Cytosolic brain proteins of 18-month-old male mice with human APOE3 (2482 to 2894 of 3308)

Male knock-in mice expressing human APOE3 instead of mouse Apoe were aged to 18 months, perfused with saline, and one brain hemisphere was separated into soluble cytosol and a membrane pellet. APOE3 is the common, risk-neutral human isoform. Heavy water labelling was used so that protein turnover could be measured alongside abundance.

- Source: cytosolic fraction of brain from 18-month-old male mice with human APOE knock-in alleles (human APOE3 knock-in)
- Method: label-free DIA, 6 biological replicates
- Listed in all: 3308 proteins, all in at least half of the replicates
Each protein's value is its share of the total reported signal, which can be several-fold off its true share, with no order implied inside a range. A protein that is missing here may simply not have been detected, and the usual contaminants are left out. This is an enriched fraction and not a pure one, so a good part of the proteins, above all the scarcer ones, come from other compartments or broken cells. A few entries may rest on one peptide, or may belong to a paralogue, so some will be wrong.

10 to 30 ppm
Aass: usual location: mitochondrion; Abhd10: usual location: mitochondrion; Abhd16a: usual location: membrane; Abl2: usual location: cytoplasm and cytoskeleton; Acap2: usual location: endosome membrane and cell membrane; Ace: usual location: cell membrane and cytoplasm; Acp6: usual location: mitochondrion; Actn2: usual location: cytoplasm and myofibril; Adgrl3: usual location: cell membrane and postsynaptic cell membrane; Aftph: usual location: cytoplasm and perinuclear region; Agap1: usual location: cytoplasm; Akt1s1: usual location: cytoplasm and cytosol; Akt2: usual location: cytoplasm and nucleus; Alcam: usual location: cell membrane and cell projection; Aldh16a1; Aldh18a1: usual location: mitochondrion; Aldh3a2: usual location: membrane and microsome membrane; Amer2: usual location: cell membrane.
Ampd3; Ank3: usual location: cytoplasm and cytoskeleton; Apbb1: usual location: cell membrane and cytoplasm; Appl2: usual location: early endosome membrane and nucleus; Arhgap35: usual location: cytoplasm and cytoskeleton; Arhgef18: usual location: cytoplasm and cytoskeleton; Arhgef9: usual location: cytoplasm and postsynaptic density; Armc1: usual location: cytoplasm and mitochondrion; Atg16l1: usual location: cytoplasm and preautophagosomal structure membrane; Atg5: usual location: cytoplasm and preautophagosomal structure membrane; Atl3: usual location: endoplasmic reticulum; Atp2a3: usual location: endoplasmic reticulum and sarcoplasmic reticulum membrane; Atp4a: usual location: apical cell membrane; Atp5f1c: usual location: mitochondrion; Atp5f1d: usual location: mitochondrion; Atp9a: usual location: early endosome membrane and recycling endosome membrane; Atxn3: usual location: nucleus and lysosome; Bag3: usual location: nucleus and cytoplasm.
Bcar1: usual location: cell junction and focal adhesion; Bcl2l1: usual location: mitochondrion and nucleus; Bhmt: usual location: cytoplasm and cytosol; Birc6: usual location: Golgi and endosome; Bola2: usual location: cytoplasm and nucleus; Btbd17: usual location: secreted; C2cd4c; C3: usual location: secreted and cell surface; Camsap2: usual location: cytoplasm and cytoskeleton; Cc2d1a: usual location: cytoplasm and nucleus; Ccdc177; Ccny: usual location: cell membrane; Ccs: usual location: cytoplasm; Ccz1: usual location: lysosome; Cdc37l1: usual location: cytoplasm; Cdc42bpa: usual location: cytoplasm and cell projection; Cdh13: usual location: cell membrane and cytoplasm; Cdh2: usual location: cell membrane and sarcolemma.
Cdk18; Cenpv: usual location: chromosome and centromere; Cers1: usual location: endoplasmic reticulum; Ces1c: usual location: endoplasmic reticulum; Cetn2: usual location: cytoplasm and cytoskeleton; Chat; Chmp4b: usual location: cytoplasm and cytosol; Chn1; Chp1: usual location: nucleus and cytoplasm; Clasp1: usual location: cytoplasm and cytoskeleton; Clcn4: usual location: early endosome membrane and late endosome membrane; Clic6: usual location: cytoplasm and cell membrane; Cmip: usual location: nucleus and cytoplasm; Cnbp: usual location: nucleus and cytoplasm; Cnksr2: usual location: cytoplasm and membrane; Cnpy3: usual location: endoplasmic reticulum; Cog2: usual location: Golgi; Commd1: usual location: nucleus and cytoplasm.
Cops7b: usual location: cytoplasm and nucleus; Coq5: usual location: mitochondrion; Cpne7: usual location: cytoplasm and nucleus; Cpsf7: usual location: nucleus and cytoplasm; Cpt2: usual location: mitochondrion; Crocc2; Crot: usual location: peroxisome; Cryzl2; Csnk1e: usual location: cytoplasm and nucleus; Ctif: usual location: cytoplasm and perinuclear region; Ctsa: usual location: lysosome; Ctsz: usual location: lysosome; Ctu2: usual location: cytoplasm; Cyp2d11: usual location: endoplasmic reticulum and microsome membrane; Dap3: usual location: mitochondrion; Dcaf7: usual location: cytoplasm and nucleus; Ddhd2: usual location: cytoplasm and cytosol; Dhps.
Dhrs1: usual location: endoplasmic reticulum; Dhrs7: usual location: endoplasmic reticulum; Dnah2: usual location: cytoplasm and cytoskeleton; Dnajb6: usual location: cytoplasm and perinuclear region; Dpp10: usual location: cell membrane; Dpys; Dtd2: usual location: cytoplasm; Edf1: usual location: cytoplasm and nucleus; Eef1akmt2: usual location: cytoplasm and nucleus; Eef1e1: usual location: cytoplasm and nucleus; Eefsec: usual location: cytoplasm and nucleus; Egln1: usual location: cytoplasm and nucleus; Eif2b1: usual location: cytoplasm and cytosol; Eif2b2: usual location: cytoplasm and cytosol; Elp4: usual location: cytoplasm and nucleus; Emc2: usual location: endoplasmic reticulum; Emd: usual location: nucleus; Enah: usual location: cytoplasm and cytoskeleton.
Epg5: usual location: cytoplasm and perinuclear region; Eps8l2: usual location: cytoplasm and cell projection; Exoc8: usual location: cytoplasm and perinuclear region; F8a1: usual location: cytoplasm and nucleus; Faf1: usual location: nucleus; Fam234b: usual location: membrane and Golgi; Fam241b: usual location: membrane; Fam98a; Fbxo21; Fgg: usual location: secreted; Fkbp8: usual location: mitochondrion; Fn1: usual location: secreted and extracellular space; Fnbp1: usual location: cytoplasm and cytoskeleton; Fto: usual location: nucleus and cytoplasm; Fyn: usual location: cytoplasm and nucleus; Fyttd1: usual location: nucleus and nucleoplasm; Gabarapl1: usual location: cytoplasmic vesicle and autophagosome; Ganc.
Gatm: usual location: mitochondrion; Gcat: usual location: mitochondrion and nucleus; Gde1: usual location: cell membrane and cytoplasmic vesicle membrane; Gdpd1: usual location: cytoplasm and membrane; Gemin5: usual location: nucleus and nucleoplasm; Gfpt1; Gls2: usual location: mitochondrion; Golga2: usual location: Golgi and endoplasmic reticulum; Gpr158: usual location: cell membrane and postsynaptic cell membrane; Gpsm1: usual location: cytoplasm and cytosol; Grm2: usual location: cell membrane and synapse; Grpel1: usual location: mitochondrion; Gtf2f1: usual location: nucleus; Gtf2f2: usual location: nucleus; H1-5: usual location: nucleus and chromosome; H3-5: usual location: nucleus and chromosome; Hdhd5; Heatr5b: usual location: cytoplasm and perinuclear region.
Hebp2: usual location: cytoplasm and mitochondrion; Hecw2: usual location: cytoplasm and cytoskeleton; Hexa: usual location: lysosome; Hip1: usual location: cytoplasm and nucleus; Hmbs: usual location: cytoplasm and cytosol; Hnrnpul1: usual location: nucleus; Hspb1: usual location: cytoplasm and nucleus; Htatsf1: usual location: nucleus and chromosome; Iah1; Iba57: usual location: mitochondrion; Ica1: usual location: cytoplasm and cytosol; Ifit3: usual location: cytoplasm and mitochondrion; Igbp1: usual location: cytoplasm; Igkc; Ikbkb: usual location: cytoplasm and nucleus; Iqsec1: usual location: cytoplasm and nucleus; Iqsec3: usual location: cytoplasm and postsynaptic density; Irf2bp2: usual location: cytoplasm and nucleus.
Iscu: usual location: mitochondrion; Itm2c: usual location: lysosome and cell membrane; Itsn2: usual location: cytoplasm; Jpt2: usual location: cytoplasm and nucleus; Khdrbs1: usual location: nucleus and cytoplasm; Kiaa1671; Kif3a: usual location: cytoplasm and cytoskeleton; Klc4: usual location: cytoplasm and cytoskeleton; Kpna1: usual location: cytoplasm and nucleus; Kpna6: usual location: cytoplasm; L1cam: usual location: cell membrane and cell projection; Lamp1: usual location: lysosome and endosome membrane; Lancl3; Larp7: usual location: nucleus and nucleoplasm; Lgmn: usual location: lysosome; Lmcd1: usual location: cytoplasm and nucleus; Lmtk3: usual location: membrane and cell projection; Lpcat4: usual location: endoplasmic reticulum.
Lpp: usual location: nucleus and cytoplasm; Lrrc57: usual location: membrane; Lsm12: usual location: cytoplasm; Lsm2: usual location: nucleus; Lsm8: usual location: nucleus; Luc7l; Luc7l2: usual location: nucleus and nucleoplasm; Luzp1: usual location: cytoplasm and cytoskeleton; Lyst: usual location: cytoplasm; Macroh2a1: usual location: nucleus and chromosome; Maoa: usual location: mitochondrion; Maob: usual location: mitochondrion; Map4k3; Mapk8ip3: usual location: cytoplasm and Golgi; Mark4: usual location: cytoplasm and cytoskeleton; Mast1: usual location: cell membrane and cytoplasm; Mast3: usual location: cytoplasm; Matk: usual location: cytoplasm and membrane.
Mcrip1: usual location: nucleus and cytoplasm; Mecp2: usual location: nucleus; Mecr: usual location: mitochondrion; Mesd: usual location: endoplasmic reticulum; Metap1: usual location: cytoplasm; Mindy1; Mlst8: usual location: lysosome and cytoplasm; Mmab: usual location: mitochondrion; Mrps31: usual location: mitochondrion; Mrtfb: usual location: nucleus; Msi1: usual location: cytoplasm and nucleus; Mtch2: usual location: mitochondrion; Mtnd5: usual location: mitochondrion; Mtrex: usual location: nucleus and nucleoplasm; Mtss1: usual location: cytoplasm and cytoskeleton; Mvb12b: usual location: endosome and late endosome membrane; Mzt2: usual location: cytoplasm and cytoskeleton; N4bp1: usual location: cytoplasm and cytosol.
Naa25: usual location: cytoplasm; Naa30: usual location: cytoplasm and nucleus; Naa50: usual location: cytoplasm and nucleus; Nanp; Naprt: usual location: cytoplasm and cytosol; Ncln: usual location: endoplasmic reticulum; Ndufa12: usual location: mitochondrion; Ndufa8: usual location: mitochondrion; Ndufs3: usual location: mitochondrion; Negr1: usual location: cell membrane; Ngb: usual location: cytoplasm and cytosol; Nlgn2: usual location: cell membrane and postsynaptic cell membrane; Nlgn3: usual location: cell membrane and synapse; Nol3: usual location: cytoplasm and mitochondrion; Nomo1: usual location: endoplasmic reticulum; Npl: usual location: cytoplasm; Nrxn1: usual location: presynaptic cell membrane; Nsun2: usual location: nucleus and nucleolus.
Nucks1: usual location: nucleus and chromosome; Nudcd2: usual location: chromosome and centromere; Nudt9: usual location: mitochondrion; Numb: usual location: cell membrane and endosome membrane; Nup85: usual location: nucleus and nuclear pore complex; Nup93: usual location: nucleus and nuclear pore complex; Ogfod1: usual location: cytoplasm and nucleus; Osbpl10: usual location: cytoplasm and cytoskeleton; Osbpl9: usual location: late endosome membrane and Golgi; Osgep: usual location: cytoplasm and nucleus; Pabpn1: usual location: cytoplasm and nucleus; Pank2: usual location: cytoplasm and cytosol; Patj: usual location: cell junction and tight junction; Pbdc1; Pcsk1n: usual location: secreted and Golgi; Pde10a: usual location: cytoplasm and cytosol; Pdp1: usual location: mitochondrion; Pdpr: usual location: mitochondrion.
Penk: usual location: cytoplasmic vesicle and secretory vesicle; Pfdn5: usual location: nucleus; Pgm5: usual location: cell junction and adherens junction; Phka1: usual location: cell membrane; Pi4ka: usual location: cytoplasm and cell membrane; Pik3r1; Pkig; Pla2g15: usual location: secreted and lysosome; Polq: usual location: nucleus and chromosome; Polr2a: usual location: nucleus and cytoplasm; Pon2: usual location: membrane; Ppp1r12a: usual location: cytoplasm and cytoskeleton; Ppp1r1a; Ppp2cb: usual location: cytoplasm and nucleus; Ppp4r2: usual location: cytoplasm and cytoskeleton; Ppp4r3a: usual location: cytoplasm and cytoskeleton; Ppp6r1: usual location: cytoplasm; Prex1: usual location: cytoplasm and cytosol.
Prkag1; Prmt8: usual location: cell membrane; Prpf31: usual location: nucleus and cajal body; Prps2; Prrc2b; Ptprd: usual location: membrane; Ptprn: usual location: membrane and cytoplasmic vesicle; Ptprn2: usual location: cytoplasmic vesicle and secretory vesicle membrane; Pxn: usual location: cytoplasm and cytoskeleton; Qki: usual location: cytoplasm and nucleus; Rab23: usual location: cell membrane and cytoplasm; Rab35: usual location: cell membrane and membrane; Rab39b: usual location: cell membrane and cytoplasmic vesicle membrane; Rae1: usual location: cytoplasm and nucleus; Ralgapb; Ramac: usual location: nucleus; Ranbp6: usual location: cytoplasm and nucleus; Ranbp9: usual location: cytoplasm and cell membrane.
Rap2a: usual location: midbody and cell projection; Rasgrf2: usual location: cytoplasm and cell membrane; Rbfox1: usual location: nucleus and cytoplasm; Rbfox3: usual location: nucleus and cytoplasm; Rdh11: usual location: endoplasmic reticulum; Reep1: usual location: membrane and mitochondrion; Reps1: usual location: membrane and clathrin-coated pit; Rftn2: usual location: cell membrane; Rhoc: usual location: cell membrane and cleavage furrow; Rilpl1: usual location: cytoplasm and cytosol; Rims1: usual location: cell membrane and synapse; Rin1: usual location: cytoplasm and membrane; Rmnd5a: usual location: nucleus and nucleoplasm; Rnf114: usual location: cytoplasm and nucleus; Rpap3; Rpl28: usual location: cytoplasm; Rpl35: usual location: cytoplasm; Rprd1b: usual location: nucleus.
Rrm2b: usual location: cytoplasm and nucleus; Rsl1d1: usual location: nucleus and nucleolus; Rtn4ip1: usual location: mitochondrion; S100a11: usual location: cytoplasm and nucleus; S100a5; Samhd1: usual location: nucleus and chromosome; Sarm1: usual location: cytoplasm and cell projection; Sars2: usual location: mitochondrion; Sbds: usual location: cytoplasm and nucleus; Sbf1: usual location: cytoplasm and perinuclear region; Scai: usual location: membrane and nucleus; Scfd1: usual location: cytoplasm and endoplasmic reticulum; Scn2a: usual location: cell membrane; Scpep1: usual location: secreted; Scyl1: usual location: cytoplasm and cytoskeleton; Sdc3: usual location: cell membrane; Sdr39u1; Sf3b1: usual location: nucleus.
Sf3b4: usual location: nucleus; Sfxn5: usual location: mitochondrion; Sh2b1: usual location: cytoplasm and membrane; Shfl: usual location: cytoplasm and nucleus; Skic2: usual location: nucleus and cytoplasm; Slc2a13: usual location: cell membrane; Slc33a1: usual location: endoplasmic reticulum; Slc44a1: usual location: cell membrane and mitochondrion; Slc7a14: usual location: lysosome; Slc8a1: usual location: cell membrane; Smarcc2: usual location: nucleus; Snf8: usual location: cytoplasm and endosome membrane; Snrpa: usual location: nucleus; Sod3: usual location: secreted and extracellular space; Sparc: usual location: secreted and extracellular space; Spock2: usual location: secreted and extracellular space; Srp68: usual location: cytoplasm and nucleus; Srsf7: usual location: nucleus and cytoplasm.
Ssbp1: usual location: mitochondrion; Ssr4: usual location: endoplasmic reticulum; Stat5b: usual location: cytoplasm and nucleus; Stim1: usual location: cell membrane and endoplasmic reticulum; Strada: usual location: nucleus and cytoplasm; Stx16: usual location: Golgi; Stxbp6: usual location: cytoplasm and membrane; Syt6: usual location: cytoplasmic vesicle and secretory vesicle; Tanc2: usual location: cell projection and dendritic spine; Tcof1: usual location: nucleus and nucleolus; Tdrp: usual location: nucleus and cytoplasm; Them6: usual location: secreted; Thrap3: usual location: nucleus and nucleoplasm; Tiam2: usual location: cytoplasm and cell projection; Tmed2: usual location: cytoplasmic vesicle membrane and cytoplasmic vesicle; Tmem163: usual location: cytoplasmic vesicle and secretory vesicle; Tmem167a: usual location: Golgi; Tmem205: usual location: membrane.
Tmem30a: usual location: membrane and cell membrane; Tnc: usual location: secreted and extracellular space; Tnik: usual location: nucleus and cytoplasm; Tns1: usual location: cell surface and cell junction; Tns3: usual location: cell junction and focal adhesion; Tp53bp1: usual location: nucleus and chromosome; Tpd52l1; Tra2b: usual location: nucleus; Trappc1: usual location: Golgi and endoplasmic reticulum; Trappc13; Trim9: usual location: cytoplasm and cell projection; Trir; Trmt5: usual location: mitochondrion and nucleus; Tsc1: usual location: lysosome and cytoplasm; Tsfm: usual location: mitochondrion; Tspan7: usual location: membrane; Ttpal; Ubac1: usual location: cytoplasm.
Ube2e3: usual location: nucleus and cytoplasm; Ube4a: usual location: cytoplasm; Ubr1: usual location: cytoplasm and cytosol; Ubr3: usual location: membrane; Uck1; Uck2; Uckl1: usual location: cytoplasm and nucleus; Uqcrfs1: usual location: mitochondrion; Usp11: usual location: nucleus and cytoplasm; Usp24; Uvrag: usual location: late endosome and lysosome; Vamp4: usual location: Golgi; Vps11: usual location: late endosome membrane and lysosome; Vps16: usual location: late endosome membrane and lysosome; Vps26c: usual location: endosome; Vps33b: usual location: late endosome membrane and lysosome; Vps36: usual location: cytoplasm and endosome; Washc1: usual location: early endosome membrane and recycling endosome membrane.
Washc5: usual location: cytoplasm and cytosol; Wdr26: usual location: cytoplasm and nucleus; Wdr5: usual location: nucleus; Wdr81: usual location: early endosome membrane and late endosome membrane; Wdsub1; Wfs1: usual location: endoplasmic reticulum and cytoplasmic vesicle; Wipf2: usual location: cytoplasm and cytoskeleton; Xpot: usual location: nucleus and cytoplasm; Xrn2: usual location: nucleus and nucleolus; Yif1b: usual location: endoplasmic reticulum and Golgi; Yrdc: usual location: cytoplasm and mitochondrion; Zbtb8os; Zc3h4: usual location: chromosome; Zc3hc1: usual location: nucleus; Zer1; Znf385a: usual location: cytoplasm and nucleus; Zzef1.